# Vacuolar protein sorting-associated protein 33B (Vps33b) in Mus musculus

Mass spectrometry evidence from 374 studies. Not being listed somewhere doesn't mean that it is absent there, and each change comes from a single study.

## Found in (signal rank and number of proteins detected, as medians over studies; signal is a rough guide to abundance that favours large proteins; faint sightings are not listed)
• γδT17 cells	no. 680 of 6100 (1 study)
• tenocytes	no. 780 of 6200 (1 study)
• visceral adipose tissue	no. 950 of 8700 (1 study)
• subcutaneous adipose tissue	no. 990 of 8700 (1 study)
• embryo head	no. 1200 of 7400 (1 study)
• cortical astrocytes	no. 1400 of 6500 (1 study)
• primary neurons	no. 1600 of 9200 (1 study)
• MH22a cells	no. 1400 of 6300 (1 study)
• late 2-cell embryo	no. 1300 of 5200 (2 studies, 1000 to 1600)
• late 1-cell embryo	no. 1300 of 5200 (2 studies, 1200 to 1500)
• thalamus	no. 1800 of 8800 (1 study)
• kidney glomerulus	no. 1800 of 8800 (1 study)
• NSC-34 cells	no. 1600 of 6300 (1 study)
• naive CD4+ T cells	no. 1300 of 4200 (2 studies, 1100 to 1500)
• glomeruli	no. 2000 of 9700 (1 study)
• activated B cells	no. 1800 of 7800 (2 studies, 1400 to 2200)
• dentate gyrus	no. 1400 of 4700 (1 study)
• MII oocytes	no. 1600 of 5200 (3 studies, 1100 to 1600)
• activated CD4+ T cells	no. 1500 of 4600 (2 studies, 1400 to 1500)
• N9 microglia	no. 1700 of 6300 (1 study)
• spermatocytes	no. 1800 of 7000 (1 study)
• cultured hippocampal neurons	no. 1500 of 4400 (1 study)
• lymph node T cells	no. 1900 of 7000 (1 study)
• midbrain	no. 1600 of 5100 (1 study)
• lung fibroblasts	no. 2000 of 7100 (1 study)
• mast cells	no. 1900 of 6600 (1 study)
• B cells	no. 2000 of 6800 (2 studies, 1900 to 2100)
• colon epithelial cells	no. 2100 of 7300 (2 studies, 1500 to 2700)
• B16 cells	no. 1800 of 5600 (1 study)
• 8-cell embryo	no. 1500 of 3900 (2 studies, 1400 to 1600)
• prefrontal cortex	no. 1900 of 5600 (4 studies, 1600 to 3100)
• spleen B cells	no. 2000 of 5900 (2 studies, 1700 to 2300)
• round spermatids	no. 2100 of 6100 (2 studies, 1700 to 2500)
• spermatogonia	no. 2100 of 5900 (2 studies, 1800 to 2300)
• nucleus accumbens	no. 2000 of 5400 (1 study)
• ventral tegmental area	no. 1500 of 3200 (1 study)
• blood myeloid cells	no. 2100 of 6000 (1 study)
• B16-F10 cells	no. 2400 of 7400 (1 study)
• cerebral cortex	no. 2100 of 5600 (10 studies, middle half 2000 to 2700)
• heart left ventricle	no. 2000 of 5100 (2 studies, 1900 to 2200)
• left atrium	no. 2100 of 5500 (1 study)
• brain	no. 2200 of 5800 (34 studies, middle half 1800 to 2700)
• pancreatic islets	no. 2500 of 7200 (4 studies, 2400 to 3300)
• full-grown oocytes	no. 1800 of 3800 (2 studies, 1100 to 2500)
• activated splenocytes	no. 2100 of 5000 (1 study)
• gastric epithelial cells	no. 2000 of 4400 (1 study)
• testis	no. 2500 of 7200 (5 studies, 2000 to 4200)
• brown adipose tissue	no. 2400 of 6100 (3 studies, 1300 to 4200)
• oocytes and preimplantation embryos	no. 1500 of 2600 (1 study)
• liver endothelial cells	no. 1900 of 4100 (1 study)
• fibroblasts	no. 2700 of 7900 (1 study)
• hippocampus	no. 2100 of 4800 (29 studies, middle half 1600 to 2700)
• right atrium	no. 2300 of 5500 (1 study)
• reticulocytes	no. 1600 of 2500 (1 study)
• peripheral nerve	no. 1700 of 2900 (1 study)
• cardiomyocytes	no. 2400 of 5800 (2 studies, 1700 to 3200)
• embryo	no. 2300 of 5400 (2 studies, 1500 to 3200)
• oocytes	no. 1900 of 3600 (4 studies, 1000 to 2400)
• spinal cord neural stem cells	no. 2400 of 5400 (1 study)
• ML-1 cells	no. 2700 of 7000 (1 study)
• forebrain	no. 2800 of 7600 (1 study)
• striatum	no. 2500 of 5700 (7 studies, 1500 to 3700)
• spinal cord	no. 2400 of 5300 (2 studies, 2000 to 2700)
• cortical neurons (Mus musculus with West Nile virus)	no. 2300 of 4800 (1 study)
• blood progenitor cells	no. 3000 of 8300 (1 study)
• dorsal root ganglion	no. 2900 of 7900 (3 studies, 2500 to 3100)
• alveolar macrophages	no. 2100 of 4000 (1 study)
• splenic red pulp macrophages	no. 2700 of 6400 (1 study)
• corpus callosum	no. 2400 of 5100 (2 studies, 2300 to 2500)
• spleen	no. 2800 of 7000 (10 studies, middle half 2700 to 3300)
• olfactory bulb	no. 2400 of 5200 (2 studies, 2300 to 2600)
• cortical neurons	no. 2600 of 5800 (6 studies, 1400 to 3800)
• 1-cell embryo	no. 1700 of 2500 (1 study)
• preMegE bone marrow progenitors	no. 2300 of 4200 (1 study)
• liver sinusoidal endothelial cells	no. 2800 of 6500 (1 study)
• cultured microglia	no. 3000 of 7000 (1 study)
• lung neutrophils	no. 2300 of 4200 (1 study)
• spinal cord stem cell cultures	no. 2500 of 4900 (1 study)
• frontal cortex	no. 2600 of 5400 (2 studies, 2400 to 2700)
• immortalized bone marrow-derived macrophages	no. 2600 of 5400 (2 studies, 1900 to 3300)
• hippocampal neurons	no. 3100 of 7300 (2 studies, 2600 to 3500)
• cerebellum	no. 2900 of 6600 (5 studies, 1300 to 3300)
• glomerulus	no. 2800 of 6200 (4 studies, 2500 to 5400)
• hypothalamus	no. 2800 of 6200 (6 studies, 1900 to 4200)
• natural killer cells	no. 2400 of 4600 (2 studies, 2400 to 2500)
• thoracic aorta	no. 3200 of 7900 (1 study)
• E0771 cells	no. 2800 of 6000 (1 study)
• mini-oocytes	no. 2900 of 6000 (1 study)
• naive CD8+ T cells	no. 2500 of 4700 (2 studies, 2400 to 2700)
• paw skin	no. 3100 of 6900 (2 studies, 3000 to 3200)
• submandibular gland	no. 2300 of 3900 (1 study)
• Hoxb8-derived macrophages	no. 2700 of 5100 (2 studies, 2600 to 2700)
• retina	no. 2900 of 6100 (3 studies, 1700 to 3400)
• pericytes	no. 2700 of 5000 (1 study)
• RAW264.7 cells	no. 2700 of 5300 (3 studies, 2500 to 3700)
• cytotoxic T cells	no. 3100 of 6600 (5 studies, 2800 to 3300)
• neocortex	no. 2700 of 5100 (1 study)
• marginal zone B cells	no. 2700 of 4900 (1 study)
• splenic marginal zone B cells	no. 2700 of 4900 (1 study)
• brain endothelial cells	no. 2800 of 5500 (3 studies, 1200 to 3500)
• bone marrow-derived macrophages	no. 3100 of 6300 (6 studies, 2000 to 4300)
• preCFU-E bone marrow progenitors	no. 2600 of 4400 (1 study)
• CD4+ T cells	no. 3300 of 7100 (6 studies, 1800 to 4000)
• nucleus pulposus	no. 2500 of 4300 (1 study)
• podocytes	no. 3400 of 7400 (1 study)
• sciatic nerve	no. 3300 of 7000 (3 studies, 3200 to 4100)
• lung	no. 3200 of 6600 (11 studies, middle half 3100 to 4100)
• peritoneal macrophages	no. 3200 of 6800 (1 study)
• diaphragm	no. 3100 of 6100 (1 study)
• somites	no. 3400 of 7500 (1 study)
• stomach	no. 3500 of 7700 (3 studies, 1800 to 4500)
• small intestine	no. 3100 of 6000 (2 studies, 2900 to 3300)
• BV-2 cells	no. 3100 of 6200 (3 studies, 2900 to 3600)
• left ventricle	no. 2800 of 5100 (2 studies, 2300 to 3400)
• pancreas	no. 3400 of 7400 (2 studies, 3200 to 3700)
• adipose tissue	no. 3200 of 6500 (1 study)
• bone marrow neutrophils	no. 2600 of 4100 (2 studies, 2500 to 2600)
• liver-recruited macrophages	no. 2700 of 4600 (1 study)
• bone marrow	no. 3500 of 7600 (2 studies, 2600 to 4400)
• immortalized macrophages	no. 2800 of 4900 (1 study)
• cortex	no. 2600 of 4200 (1 study)
• kidney tubules	no. 3300 of 6600 (1 study)
• embryonic cerebral cortex	no. 3200 of 6200 (2 studies, 3100 to 3200)
• anterior presomitic mesoderm	no. 3500 of 7500 (1 study)
• Th2 cells	no. 3400 of 7200 (2 studies, 2700 to 4100)
• posterior presomitic mesoderm	no. 3500 of 7400 (1 study)
• right ventricle	no. 2800 of 4900 (2 studies, 2500 to 3100)
• blastocyst	no. 2900 of 5100 (2 studies, 2700 to 3100)
• Ba/F3 cells	no. 3000 of 5300 (2 studies, 2700 to 3200)
• preosteoclasts	no. 3000 of 5600 (1 study)
• thymus	no. 3600 of 7900 (2 studies)
• dentate gyrus granule cell layer	no. 2500 of 3700 (1 study)
• spinal cord macrophages	no. 3700 of 8400 (1 study)
• hippocampal CA pyramidal cell layer	no. 2500 of 3800 (1 study)
• sublingual gland	no. 2600 of 3900 (1 study)
• pluripotent stem cells	no. 3400 of 7000 (1 study)
• IMG microglial cells	no. 3600 of 7700 (2 studies, 3100 to 4200)
• AML cells	no. 3100 of 5600 (1 study)
• embryonic stem cells	no. 3000 of 5300 (19 studies, middle half 2500 to 3400)
• distal colon	no. 3200 of 6000 (1 study)
• proximal colon	no. 3200 of 5900 (1 study)
• CD8+ T cells	no. 3500 of 6800 (9 studies, middle half 2900 to 3500)
• C2C12 cells	no. 3600 of 7200 (1 study)
• large intestine	no. 3600 of 7300 (1 study)
• ileum	no. 3300 of 6100 (1 study)
• microglia	no. 3500 of 6600 (6 studies, 2900 to 4000)
• colon	no. 4000 of 8800 (3 studies, 1500 to 5100)
• LLC cells	no. 3200 of 5500 (1 study)
• lung tumor	no. 3200 of 5500 (1 study)
• heart	no. 3000 of 4800 (8 studies, middle half 2600 to 3400)
• kidney	no. 3300 of 5900 (13 studies, middle half 2500 to 3600)
• head	no. 3300 of 5800 (1 study)
• circle of Willis	no. 2800 of 4000 (1 study)
• bEnd.3 cells	no. 3300 of 5600 (1 study)
• hematopoietic progenitor cells	no. 3700 of 6600 (1 study)
• neuroblastoma tumor	no. 4100 of 8200 (2 studies, 3900 to 4400)
• BMA3.1A7 cells	no. 3400 of 5500 (1 study)
• embryonic fibroblasts	no. 3900 of 7300 (8 studies, middle half 3300 to 4600)
• sperm	no. 3100 of 4700 (2 studies, 2700 to 3600)
• T cells	no. 3800 of 6800 (2 studies, 3500 to 4100)
• jejunum	no. 4000 of 7600 (2 studies, 3400 to 4600)
• neural retina	no. 3600 of 6200 (2 studies, 3400 to 3800)
• subcutaneous white adipose tissue	no. 3700 of 6100 (3 studies, 1800 to 4300)
• cortical GFP-negative cells	no. 3200 of 4700 (1 study)
• epididymal white adipose tissue	no. 3900 of 6700 (2 studies, 3700 to 4100)
• gonadal adipose tissue	no. 3800 of 6400 (1 study)
• Th17 cells	no. 3700 of 6000 (1 study)
• Hoxb8 progenitor cells	no. 3300 of 4800 (1 study)
• macrophages	no. 3600 of 5500 (2 studies, 3400 to 3700)
• bone marrow inflammatory monocytes	no. 3900 of 6700 (1 study)
• MutuDC cells	no. 3900 of 6400 (1 study)
• liver	no. 3900 of 6500 (23 studies, middle half 3500 to 4500)
• ovary	no. 4100 of 6900 (2 studies)
• gastruloids	no. 3500 of 5000 (1 study)
• primary myoblasts	no. 3800 of 6000 (1 study)
• cancer-associated fibroblasts	no. 3700 of 5500 (1 study)
• gonadal white adipocytes	no. 4400 of 7600 (1 study)
• intestinal epithelial cells	no. 4500 of 7300 (1 study)
• hepatoma cells	no. 4900 of 8600 (1 study)
• forearm bone	no. 4200 of 6400 (1 study)
• cardiac outflow tract	no. 4300 of 6200 (1 study)
• Hepa 1-6 cells	no. 5000 of 7800 (1 study)
• MIN6 cells	no. 5300 of 8300 (1 study)
• intestine	no. 5300 of 8000 (1 study)

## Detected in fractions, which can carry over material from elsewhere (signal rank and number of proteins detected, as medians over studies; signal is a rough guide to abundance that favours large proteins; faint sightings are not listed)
• brain endothelial cells, extracellular vesicles	no. 430 of 4900 (1 study)
• spleen, integral membranes	no. 570 of 2200 (1 study)
• brain and spinal cord, myelin	no. 1100 of 4400 (1 study)
• cerebral cortex, synaptoneurosomes	no. 1900 of 8600 (1 study)

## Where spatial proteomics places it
• cytoplasm	liver

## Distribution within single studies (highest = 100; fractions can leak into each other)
• brain 100, kidney 66, liver 46
• 4-cell embryo 100, late 1-cell embryo 98, late 2-cell embryo 97, 8-cell embryo 94, down to blastocyst 43
• BV-2 cells 100, cultured microglia 83, microglia 40
• brain 100, kidney 65, liver 40
• brain 100, bone marrow 84, spleen 79, lung 69, down to liver 39
• fractions of neural stem cells: whole 100, cytosol 69, nucleus 42

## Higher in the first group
• mouse embryonic fibroblasts and early iPSC colonies during reprogramming with Yamanaka factors | day 3 vs day 0 of reprogramming, wild-type | 1.8-fold (n=3)
• cultured mouse keratinocytes co-cultured with dermal fibroblasts | Foxn1 overexpression vs GFP control, both in normoxia | 1.5-fold
• small intestinal crypts of young mice | dietary restriction vs ad libitum feeding | 2.7-fold (n=4)
• spleen of C57BL/6J mice | 4 weeks vs 1 week of age | 1.7-fold (n=10)
• visceral white adipose tissue of adult male C57BL/6 mice | high-fat diet vs control diet | 7.3-fold (n=6)

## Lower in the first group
• B cells purified from lymph nodes of adult C57BL/6 mice | anti-CD40 + IL-4 (40 h) vs naive | 1.6-fold (n=3)
• B cells purified from lymph nodes of adult C57BL/6 mice | anti-IgM + anti-CD40 + IL-4 (40 h) vs naive | 1.6-fold (n=3)
• B cells purified from lymph nodes of adult C57BL/6 mice | anti-IgM + IL-4 (40 h) vs naive | 1.9-fold (n=3)
• blastocysts from C57BL/6J female x PWK/PhJ male mice, cultured in vitro from 8-cell embryos vs full-grown oocytes of C57BL/6J female mice | blastocyst vs full-grown oocyte | 5.9-fold (n=2)
• EpCAM+ colonic epithelial cells sorted from distal colon of C57BL/6 mice | wild-type C. rodentium-attached cells (6 dpi) vs uninfected | 2.3-fold (n=3)
• EpCAM+ colonic epithelial cells sorted from distal colon of C57BL/6 mice | CRM12 C. rodentium-attached cells (6 dpi) vs uninfected | 2.3-fold (n=3)
• mouse embryonic fibroblasts and early iPSC colonies during reprogramming with Yamanaka factors | CYLD-deficient vs wild-type, day 4 of reprogramming | 1.6-fold (n=3)
• immortalized mouse macrophages with CRISPR MARCKS knockout | LPS (6 h) vs untreated, in MARCKS knockout cells | 1.6-fold (n=3)
• intestinal epithelial cells isolated from the colon of mice | wild-type Citrobacter rodentium infection vs uninfected | 1.4-fold (n=2)

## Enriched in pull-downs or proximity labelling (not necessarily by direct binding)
• cerebral cortex of E18.5 mouse embryos | anti-Menin pull-down vs control IgG pull-down | 68-fold (n=2)
• BioID streptavidin pull-downs from cultured mouse cortical neurons | TGOLN BioID pull-down vs luciferase BioID control | 2.6-fold (n=3)

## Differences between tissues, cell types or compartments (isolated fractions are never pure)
• Mus musculus | isolated brain endothelial cells vs full brain tissue | 1.7-fold lower (n=4)
• Mus musculus | dorsal spinal cord vs dorsal root ganglia | 1.5-fold higher (n=6)
• Mus musculus | kidney vs brain | 1.5-fold lower (n=2)
• Mus musculus | kidney vs brain | 1.6-fold lower (n=2)
• Mus musculus nuclear extract | kidney vs liver, ZT10 | 2.3-fold higher (n=3)
• Mus musculus | liver vs brain | 2.2-fold lower (n=2)
• Mus musculus | liver vs brain | 2.5-fold lower (n=2)
• Mus musculus nuclear extract | lung vs liver, ZT7 | 1.5-fold higher (n=3)
• mouse neural stem cells | nucleus vs whole cell input | 2.2-fold lower (n=4)
• mouse neural stem cells | nucleus vs cytosol | 1.7-fold lower (n=4)
• Mus musculus | thymus vs spleen | 1.6-fold lower (n=3)